## PQQ_3 domain-containing protein (PLEOSDRAFT_1039395) in Pleurotus ostreatus [A0A067NLM2]

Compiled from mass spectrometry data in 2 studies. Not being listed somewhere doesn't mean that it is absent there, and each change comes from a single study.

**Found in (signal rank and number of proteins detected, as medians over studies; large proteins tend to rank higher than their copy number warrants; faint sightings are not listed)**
cultured cells — rank 1800 of 3900 (1 study)

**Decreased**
Pleurotus ostreatus mycelium grown in submerged culture; xylose only vs glucose only as carbon source: 3.2× (n=2)
Pleurotus ostreatus mycelium grown in submerged culture; 30% glucose/70% xylose vs glucose only as carbon source: 1.8× (n=2)